# Basal tear proteome of female Pax6+/- mice compared with wild-type controls

This compares uninjured tears from adult female mice heterozygous for a Pax6 loss-of-function allele (CMV-Cre deletion of a floxed allele) with those of Cre-negative Pax6+/+ controls. PAX6 is a dosage-sensitive transcription factor needed for the cornea, lens and lacrimal gland. Its heterozygous loss causes aniridia, with progressive limbal stem cell deficiency, inflammation and tear film abnormalities.

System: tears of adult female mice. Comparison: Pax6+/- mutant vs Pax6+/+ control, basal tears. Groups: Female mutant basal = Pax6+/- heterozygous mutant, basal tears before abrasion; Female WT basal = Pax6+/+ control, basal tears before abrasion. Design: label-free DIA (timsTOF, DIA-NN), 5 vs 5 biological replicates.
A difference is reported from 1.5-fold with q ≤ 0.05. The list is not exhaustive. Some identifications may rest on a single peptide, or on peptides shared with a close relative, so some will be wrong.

Of 1691 proteins tested, 42 were higher and 44 lower in “Female mutant basal” than in “Female WT basal”.

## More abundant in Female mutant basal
Symbol	Fold	q
Serpina1c	4.3x	0.04
Anxa3	4.3x	7e-05
Alb	4.2x	0.004
Serpina1b	3.4x	0.03
Il1rn	3.3x	0.0007
Ptma	3.2x	0.003
Upp1	3.2x	0.0001
Hpx	3.1x	0.02
Lgals7	2.9x	0.002
Ocm	2.7x	0.008
Cndp2	2.7x	0.002
Samhd1	2.6x	0.004
Tf	2.5x	0.008
Arhgdib	2.4x	0.005
Krt19	2.4x	0.003
Krt7	2.3x	0.002
Gstm1	2.1x	0.003
Cfl1	2.1x	0.006
Gda	2.1x	0.002
Engase	2.1x	0.02
Acsf2	2.1x	0.01
Rab27a	2x	0.004
Fkbp4	2x	0.03
Anxa1	2x	0.004
Cmah	2x	0.008
Serpinb1a	1.9x	0.006
Serpinb6	1.9x	0.006
Acsm1	1.9x	0.03
Slc44a4	1.8x	0.003
Aldh1a3	1.8x	0.004
Arg1	1.8x	0.02
Gk	1.8x	0.004
Pir	1.7x	0.03
Ecm1	1.7x	0.04
Krt8	1.7x	0.05
Acss2	1.6x	0.01
Tpm4	1.6x	0.006
Rac1	1.6x	0.006
Psat1	1.6x	0.03
Ywhah	1.5x	0.008
Tagln2	1.5x	0.02
Fasn	1.5x	0.02

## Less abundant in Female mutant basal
Gene	Fold	q
A2ml1	13x	0.002
Gyg1	7.2x	7e-05
Fgg	5.7x	0.002
Tkt	3.8x	0.002
Lpo	3.7x	0.007
Tgm2	3.6x	0.03
Ly6g6c	3.3x	0.002
Leg1	3.2x	0.04
Aqp5	3x	0.002
Nup93	2.9x	0.03
Bpifb9a	2.9x	0.04
Pygl	2.5x	0.002
Fah	2.4x	0.004
Obp1b	2.4x	0.04
Dnase1	2.2x	0.03
Aldh3a1	2.2x	0.005
Clu	2.2x	0.03
Scin	2.1x	0.002
Upk1b	2x	0.002
Fgfbp1	2x	0.03
Anxa6	2x	0.02
Mpst	2x	0.03
Gsta2	2x	0.003
Sfpq	2x	0.04
Alpl	1.9x	0.01
Hspb1	1.9x	0.005
Tacstd2	1.9x	0.05
Prdx6	1.9x	0.01
Galns	1.9x	0.04
Nudt4	1.8x	0.03
Lancl1	1.8x	0.003
Ptgr1	1.8x	0.01
Mgst3	1.8x	0.01
Pnliprp1	1.7x	0.03
Upk3bl1	1.7x	0.008
Tmprss11d	1.7x	0.03
Aldoc	1.7x	0.02
Psca	1.7x	0.02
Clic3	1.7x	0.02
Erich5	1.6x	0.01
Txndc17	1.6x	0.01
Dock1	1.5x	0.02
Oxr1	1.5x	0.03
Ist1	1.5x	0.03

Several major lacrimal secretory proteins are lower in mutant tears, including lactoperoxidase, LEG1 homolog, odorant-binding protein 1b, deoxyribonuclease-1 and vomeromodulin, in keeping with the role of Pax6 in the lacrimal gland. Keratins 19 and 7, galectin-7 and annexins A1 and A3 are higher; keratins 19 and 7 are typical of conjunctival epithelium, which can spread onto the cornea when limbal stem cells fail. Modest increases in albumin and other plasma proteins suggest a more permeable, inflamed ocular surface.